== Nol6 (Nucleolar protein 6) in Mus musculus ==

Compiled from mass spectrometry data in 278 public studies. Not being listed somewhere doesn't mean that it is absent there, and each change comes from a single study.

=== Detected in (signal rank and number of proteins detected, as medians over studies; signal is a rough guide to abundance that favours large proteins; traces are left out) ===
- activated CD4+ T cells	#610 of 4600 (2 studies, 600 to 630)
- gastruloids	#700 of 5000 (1 study)
- activated B cells	#1000 of 7800 (2 studies, 800 to 1300)
- spermatogonia	#980 of 5900 (2 studies, 790 to 1200)
- kidney medullary cells	#840 of 4200 (1 study)
- Ba/F3 cells	#980 of 4900 (3 studies, 950 to 1200)
- N9 microglia	#1200 of 6300 (1 study)
- immortalized bone marrow-derived macrophages	#1000 of 5100 (3 studies, 870 to 1900)
- blood progenitor cells	#1300 of 8300 (1 study)
- E0771 cells	#1100 of 6000 (1 study)
- embryo	#1100 of 5700 (1 study)
- retinal progenitor cells	#1000 of 4700 (1 study)
- LM3 cells	#1100 of 5800 (1 study)
- cytotoxic T cells	#1200 of 6600 (5 studies, 1100 to 1400)
- MH22a cells	#1200 of 6300 (1 study)
- NSC-34 cells	#1300 of 6300 (1 study)
- spermatocytes	#1300 of 7000 (1 study)
- hepatoma cells	#1600 of 8600 (1 study)
- Th2 cells	#1400 of 7200 (2 studies, 1300 to 1600)
- Y1 cells	#1000 of 3400 (1 study)
- lymph node T cells	#1500 of 7000 (1 study)
- iKras PDAC cells	#1300 of 5100 (1 study)
- fibroblasts	#1400 of 6400 (2 studies, 840 to 2000)
- immortalized macrophages	#1300 of 4900 (1 study)
- Hoxb8 progenitor cells	#1200 of 4800 (1 study)
- IMG microglial cells	#1600 of 7700 (2 studies, 1400 to 1800)
- embryonic stem cells	#1300 of 4900 (24 studies, middle half 910 to 1700)
- CD8+ T cells	#1500 of 6500 (14 studies, middle half 1200 to 1800)
- activated T cells	#900 of 2300 (1 study)
- B16-F10 cells	#1600 of 7400 (1 study)
- Th17 cells	#1300 of 4600 (2 studies, 1200 to 1400)
- head	#1500 of 5800 (1 study)
- T-cell blasts	#1200 of 4100 (1 study)
- T cells	#1500 of 6100 (3 studies, 1500 to 2000)
- LLC cells	#1400 of 5500 (1 study)
- CGR8 cells	#1500 of 6000 (1 study)
- Pfa1 embryonic fibroblasts	#1100 of 2800 (1 study)
- Neuro-2a cells	#1800 of 6900 (3 studies, 1800 to 2200)
- CD4+ T cells	#1900 of 7100 (7 studies, 1300 to 2400)
- primary myoblasts	#1600 of 5000 (2 studies, 940 to 2300)
- pre-B cells	#1300 of 3100 (1 study)
- anterior presomitic mesoderm	#2000 of 7500 (1 study)
- BMA3.1A7 cells	#1700 of 5500 (1 study)
- somites	#2000 of 7500 (1 study)
- activated splenocytes	#1700 of 5000 (1 study)
- mIMCD-3 cells	#1700 of 5100 (2 studies, 1600 to 1800)
- pluripotent stem cells	#2100 of 7000 (1 study)
- microglia	#2100 of 7000 (3 studies, 1600 to 3500)
- Pfa1 cells	#1600 of 4100 (1 study)
- spleen B cells	#1900 of 5900 (2 studies, 1700 to 2200)
- posterior presomitic mesoderm	#2200 of 7400 (1 study)
- spleen T cells	#1500 of 3300 (1 study)
- J774A.1 cells	#2000 of 5900 (1 study)
- BV-2 cells	#2000 of 6100 (4 studies, 1400 to 2800)
- muscle stem cells	#2200 of 6900 (1 study)
- lung fibroblasts	#2200 of 7100 (1 study)
- naive CD4+ T cells	#1600 of 3800 (3 studies, 1100 to 1900)
- embryonic fibroblasts	#2100 of 5900 (20 studies, middle half 1500 to 2600)
- colon epithelial cells	#2300 of 6800 (3 studies, 1700 to 4700)
- neuroblastoma tumor	#2600 of 8200 (2 studies, 1600 to 3600)
- MEF cells	#2100 of 5100 (1 study)
- blastocyst	#1900 of 4300 (4 studies, 1300 to 2700)
- naive CD8+ T cells	#2000 of 4700 (2 studies, 1500 to 2500)
- AML cells	#2200 of 5600 (1 study)
- lung tumor-derived cells	#1300 of 1800 (1 study)
- ML-1 cells	#2500 of 7000 (1 study)
- NIH-3T3 cells	#2200 of 5300 (6 studies, 1200 to 3300)
- spinal cord stem cell cultures	#2100 of 4900 (1 study)
- small cell lung cancer cells	#2300 of 5700 (1 study)
- B cells	#2400 of 6000 (3 studies, 2200 to 2500)
- muscle satellite cells	#1600 of 2700 (1 study)
- cortical GFP-negative cells	#2100 of 4700 (1 study)
- primary neurons	#3000 of 9200 (1 study)
- MutuDC cells	#2500 of 6400 (1 study)
- GT1-7 cells	#2000 of 4200 (1 study)
- preCFU-E bone marrow progenitors	#2100 of 4400 (1 study)
- fetal liver HSPCs	#1900 of 3800 (1 study)
- Hoxb8-FL cells	#1600 of 2600 (1 study)
- hematopoietic progenitor cells	#2600 of 6600 (1 study)
- colon epithelium (Mus musculus with Citrobacter rodentium)	#2600 of 6300 (1 study)
- marginal zone B cells	#2300 of 4900 (1 study)
- splenic marginal zone B cells	#2300 of 4900 (1 study)
- thymus	#2900 of 7900 (2 studies, 2500 to 3300)
- spinal cord macrophages	#3000 of 8400 (1 study)
- lung adenocarcinoma cells	#2500 of 5500 (1 study)
- AML12 cells	#2100 of 4100 (3 studies, 2100 to 2400)
- RAW264.7 cells	#2400 of 5300 (3 studies, 1900 to 2700)
- neocortex	#2400 of 5100 (1 study)
- hepatocytes	#2900 of 7100 (2 studies, 2600 to 3200)
- bone marrow pro/pre-B cells	#2200 of 4200 (1 study)
- Hepa 1-6 cells	#2700 of 6100 (2 studies)
- osteoclasts	#2100 of 3400 (1 study)
- cancer-associated fibroblasts	#2600 of 5500 (1 study)
- CLU177 cells	#2300 of 4100 (1 study)
- cortical astrocytes	#2900 of 6500 (1 study)
- MIN6 cells	#3300 of 8300 (1 study)
- B16 cells	#2700 of 5600 (1 study)
- gastric epithelial cells	#2400 of 4400 (1 study)
- lineage-negative bone marrow cells	#2300 of 4000 (1 study)
- testis	#3300 of 7800 (4 studies, 2700 to 5600)
- C2C12 cells	#3200 of 7200 (1 study)
- paw skin	#3200 of 6900 (2 studies, 3100 to 3300)
- bone marrow inflammatory monocytes	#3100 of 6700 (1 study)
- neural stem cells	#2500 of 4000 (3 studies, 960 to 4800)
- intestinal organoids	#2900 of 5300 (2 studies, 2300 to 3600)
- γδT17 cells	#3200 of 6100 (1 study)
- bone marrow monocytes	#2600 of 4100 (1 study)
- visceral adipose tissue	#3800 of 8700 (1 study)
- preMegE bone marrow progenitors	#2700 of 4200 (1 study)
- intestinal epithelial cells	#3500 of 7300 (1 study)
- subcutaneous adipose tissue	#3800 of 8700 (1 study)
- pancreatic cancer organoids	#3000 of 5100 (1 study)
- pancreatic cancer cells	#3500 of 7100 (1 study)
- induced regulatory T cells	#2600 of 3800 (1 study)
- spleen	#3800 of 8200 (6 studies, 2900 to 4800)
- round spermatids	#3600 of 7000 (1 study)
- bone marrow-derived macrophages	#3500 of 6400 (4 studies, 3300 to 4400)
- cardiac outflow tract	#3500 of 6200 (1 study)
- cerebral cortex	#4000 of 7900 (2 studies, 2200 to 5800)
- brown adipose tissue	#4000 of 7900 (1 study)
- ovary	#3800 of 6900 (2 studies, 3500 to 4100)
- pericytes	#3300 of 5000 (1 study)
- pancreas	#4100 of 7400 (2 studies, 3600 to 4600)
- cortical neurons (Mus musculus with West Nile virus)	#3300 of 4800 (1 study)
- pancreatic epithelial cells	#3500 of 5400 (1 study)
- preosteoclasts	#3600 of 5600 (1 study)
- liver	#4100 of 7000 (16 studies, middle half 3500 to 4600)
- colon	#4500 of 8800 (3 studies, 3400 to 4600)
- skin fibroblasts	#3600 of 5400 (1 study)
- tenocytes	#3900 of 6200 (1 study)
- pancreatic islets	#4600 of 8500 (2 studies, 4100 to 5000)
- bEnd.3 cells	#3600 of 5300 (2 studies, 3500 to 3800)
- gonadal white adipocytes	#4400 of 7600 (1 study)
- cortical neurons	#3900 of 6000 (3 studies, 3000 to 5600)
- striatum	#4800 of 8800 (1 study)
- lung	#4500 of 7700 (2 studies, 2300 to 6800)
- embryo head	#4500 of 7400 (1 study)
- retina	#4600 of 7300 (1 study)
- kidney	#4600 of 7100 (4 studies, 4000 to 5600)
- small intestine	#4600 of 6900 (1 study)
- kidney glomerulus	#5700 of 8800 (1 study)
- brain	#5800 of 8800 (2 studies, 4900 to 6800)
- glomeruli	#6600 of 9700 (1 study)

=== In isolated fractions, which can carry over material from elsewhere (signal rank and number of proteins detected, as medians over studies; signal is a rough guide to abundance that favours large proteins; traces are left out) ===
- pluripotent stem cells, chromatin	#250 of 5600 (1 study)
- embryonic stem cells, mitotic chromosomes	#230 of 3100 (1 study)
- embryonic stem cells, chromatin	#310 of 3500 (5 studies, 160 to 350)
- epiblast stem cells, chromatin	#490 of 4000 (1 study)
- early differentiated embryonic stem cells, chromatin	#520 of 4200 (1 study)
- embryonic stem cells, nucleus	#620 of 5400 (2 studies, 580 to 670)
- embryonic stem cells, nuclear extract	#550 of 3800 (1 study)
- C2C12 cells, nucleus	#860 of 5800 (1 study)
- iKras PDAC cells, RNA-bound proteins (OOPS interface)	#600 of 2600 (1 study)
- stem cells, chromatin	#850 of 4600 (1 study)

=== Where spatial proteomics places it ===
- nucleus	liver, RAW264.7 cells
- nucleus, non-chromatin	E14TG2a cells

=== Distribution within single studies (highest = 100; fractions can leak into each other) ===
- blastocyst 100, morula 49, 8-cell embryo 45, late 2-cell embryo 27
- BV-2 cells 100, microglia 38, cultured microglia 9
- paw skin 100, dorsal spinal cord 21, dorsal root ganglion 21
- fractions of neural stem cells: nucleus 100, whole 16, cytosol 8

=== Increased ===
- LPS + IL-4 stimulation vs naive — primary B cells from mouse lymph nodes, activated in culture — 4-fold (n=3)
- activated vs naive — primary B cells from mouse lymph nodes — 3.6-fold (n=3)
- LPS and IL-4 (24 h) vs naive — CD19+ B cells sorted from lymph nodes of adult C57BL/6 mice — 2.8-fold (n=3)
- TLR9 ligand added vs none, in wild-type B cells stimulated with anti-IgM and anti-CD40 — splenic CD23+ B cells from mice, purified and stimulated in vitro — 1.4-fold (n=4)
- TLR9 ligand added vs none, in Rock1 knockout B cells stimulated with anti-IgM and anti-CD40 — splenic CD23+ B cells from mice, purified and stimulated in vitro — 1.4-fold (n=4)
- anti-CD40 + IL-4 (40 h) vs naive — B cells purified from lymph nodes of adult C57BL/6 mice — 2-fold (n=3)
- anti-IgM (40 h) vs naive — B cells purified from lymph nodes of adult C57BL/6 mice — 1.9-fold (n=3)
- anti-IgM + anti-CD40 (40 h) vs naive — B cells purified from lymph nodes of adult C57BL/6 mice — 2.3-fold (n=3)
- anti-IgM + anti-CD40 + IL-4 (40 h) vs naive — B cells purified from lymph nodes of adult C57BL/6 mice — 2.3-fold (n=3)
- anti-IgM + IL-4 (40 h) vs naive — B cells purified from lymph nodes of adult C57BL/6 mice — 2.2-fold (n=3)
- blastocyst vs full-grown oocyte — blastocysts from C57BL/6J female x PWK/PhJ male mice, cultured in vitro from 8-cell embryos vs full-grown oocytes of C57BL/6J female mice — quantified only in Blastocyst (n=2)
- leukemia with heterozygous mutant IL7R vs control pro/pre-B cells — sorted CD45-intermediate B220-intermediate IgM-negative pro- and pre-B cell precursors from bone marrow of mice — 1.9-fold (n=3)
- leukemia with homozygous mutant IL7R vs control pro/pre-B cells — sorted CD45-intermediate B220-intermediate IgM-negative pro- and pre-B cell precursors from bone marrow of mice — 2.1-fold (n=3)
- CD3/CD28 activation for 48 h vs non-stimulated, empty vector — primary CD4+ T cells from mice transduced with an empty vector — 1.8-fold (n=4)
- CD3/CD28 stimulation for 48 h vs not stimulated, Foxk1 knockout — CD8+ T cells from wild-type mice — 1.6-fold (n=4)
- DSS colitis day 80 vs healthy — decellularized extracellular matrix of colon from mice — 5.9-fold (n=5)
- wild-type C. rodentium-attached cells (6 dpi) vs uninfected — EpCAM+ colonic epithelial cells sorted from distal colon of C57BL/6 mice — 1.6-fold (n=3)
- CRM12 C. rodentium-attached cells (6 dpi) vs uninfected — EpCAM+ colonic epithelial cells sorted from distal colon of C57BL/6 mice — 1.9-fold (n=3)
- CYLD-deficient vs wild-type, day 3 of reprogramming — mouse embryonic fibroblasts and early iPSC colonies during reprogramming with Yamanaka factors — 1.6-fold (n=3)
- CYLD-deficient vs wild-type, day 4 of reprogramming — mouse embryonic fibroblasts and early iPSC colonies during reprogramming with Yamanaka factors — 1.9-fold (n=3)
- day 3 vs day 0 of reprogramming, wild-type — mouse embryonic fibroblasts and early iPSC colonies during reprogramming with Yamanaka factors — 1.8-fold (n=3)
- day 3 vs day 0 of reprogramming, CYLD-deficient — mouse embryonic fibroblasts and early iPSC colonies during reprogramming with Yamanaka factors — 1.8-fold (n=3)
- wild-type Citrobacter rodentium infection vs uninfected — intestinal epithelial cells isolated from the colon of mice — 1.8-fold (n=2)
- sepsis-associated acute kidney injury vs sepsis without kidney injury, both 24 h after LPS — kidney of adult male C57BL/6 mice — 1.8-fold (n=6)
- liver-specific Lonp1 knockout vs wild type — liver of mice — 2.7-fold (n=3)
- low arginine vs normal arginine medium, both with DMSO — mouse MBEC4 brain microvascular endothelial cells — 1.6-fold (n=3)
- Ndufs4 knockout vs non-targeting control — allograft tumors of mouse melanoma cells grown in C57BL/6 mice — 1.3-fold (n=4)
- 24 h activation with anti-CD3/CD28 vs resting, young mice — naive CD4+ T cells purified from spleens of mice — 2.5-fold (n=3)
- valinomycin with oleic acid vs valinomycin alone — mouse NIH-3T3 fibroblasts — 3.7-fold (n=3)
- siRNA knockdown vs negative control siRNA — cultured NG2-positive pericytes from mouse skin — 1.9-fold (n=3)
- round spermatids vs late diplotene spermatocytes — sorted male germ cells from mouse testis — 2.7-fold (n=3)

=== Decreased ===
- Myc knockout vs control — splenic follicular B cells from mice, sorted and activated in culture with anti-IgM and IL-4 for 24 h — 1.6-fold (n=3)
- C. rodentium-attached vs non-attached cells, wild-type infection at 6 dpi — EpCAM+ colonic epithelial cells sorted from distal colon of C57BL/6 mice — 2.1-fold (n=3)
- C. rodentium-attached vs non-attached cells, CRM12 infection at 6 dpi — EpCAM+ colonic epithelial cells sorted from distal colon of C57BL/6 mice — 1.7-fold (n=3)
- oxaliplatin (50 uM, 48 h) vs vehicle — cultured dorsal root ganglion explants of adult wild-type mice — 2.4-fold (n=4)
- oxaliplatin (25 uM, 48 h) vs vehicle — cultured dorsal root ganglion explants of adult wild-type mice — 1.8-fold (n=4)
- 2i + LIF medium vs serum + LIF medium — chromatin purified by SPACE from 46C mouse embryonic stem cells — 1.5-fold (n=2)
- day 4 neutrophils vs day 0 progenitors, control cells — neutrophils differentiated from mouse Hoxb8 cells for 4 days vs mouse Hoxb8 cell-derived progenitors, before differentiation — 14-fold (n=3)
- differentiated enterocyte-like state (Wnt inhibition with IWP-2) vs crypt-like state (Wnt stimulation with CHIR99021) — mini-gut organoids grown from mouse Lgr5+ intestinal stem cells in Matrigel — 1.8-fold (n=3)
- differentiated (Wnt inhibition, IWP-2) vs crypt-like (Wnt stimulation, CHIR99021) — mini-gut organoids grown in Matrigel from mouse Lgr5+ intestinal stem cells — 1.6-fold (n=3)
- 4 weeks vs 1 week of age — kidney of C57BL/6J mice — 1.6-fold (n=10)
- 450 mOsm/l medium vs 350 mOsm/l control, both at 37 °C — quiescent primary lung fibroblasts from mice, grown to confluence in culture — 1.5-fold (n=2)
- poly(I:C) (10 µg/ml, 24 h) vs untrained — macrophages differentiated in culture from mouse Hoxb8 progenitors with M-CSF — 2.4-fold (n=4)
- IgE and IL-4 vs untreated — cultured primary mouse mast cells — 2.3-fold (n=4)
- IgE, IL-4 and IL-33 vs untreated — cultured primary mouse mast cells — 1.8-fold (n=4)
- postnatal day 5 vs day 2 — oocytes isolated from mouse ovaries — 2.7-fold (n=6)
- ERK inhibitor (24 h) vs DMSO — primary myoblasts isolated from mouse gastrocnemius muscle and expanded in culture — 1.9-fold (n=3)

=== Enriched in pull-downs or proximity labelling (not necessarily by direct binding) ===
- Mta2-GFP pull-down vs untagged control pull-down, both after Mbd3 deletion — anti-GFP pull-downs from nuclear extracts of mouse E14 embryonic stem cells — 3.6-fold (n=3, technical repeats)
- flow-sorted mitotic chromosomes vs mitotic lysate pellet — mitotic lysate pellet of metaphase-arrested mouse E14Tg2a embryonic stem cells — 5.1-fold (n=3)
- EU-labelled vs no-EU control, 0 h of NANOG degradation — EU-RNA click-chemistry pull-downs from mouse embryonic stem cells — 4.5-fold (n=3)
- EU-labelled vs no-EU control, 2 h of NANOG degradation — EU-RNA click-chemistry pull-downs from mouse embryonic stem cells — 3.6-fold (n=3)
- EU-labelled vs no-EU control, 6 h of NANOG degradation — EU-RNA click-chemistry pull-downs from mouse embryonic stem cells — 3-fold (n=3)
- FLAG-Trnp1 pull-down vs untagged Trnp1 control — anti-FLAG pull-downs from nuclear extracts of mouse P19 cells expressing Trnp1 — 3.1-fold (n=3)

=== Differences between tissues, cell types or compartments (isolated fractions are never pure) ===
- liver vs brain — Mus musculus — 1.3-fold higher (n=2)
- nucleus vs whole cell input — mouse neural stem cells — 6.4-fold higher (n=4)
- nucleus vs cytosol — mouse neural stem cells — 13-fold higher (n=4)
- pDC vs cDC1 — Mus musculus — 1.9-fold lower (n=4)
- preCFU-E vs preMegE, both wild type — Mus musculus — 1.6-fold higher (n=3)
- TIS vs parental cell lysate — Mus musculus T-cell blasts — 1.8-fold lower (n=3)
- exosomes vs parental cell lysate — Mus musculus T-cell blasts — 3.6-fold lower (n=3)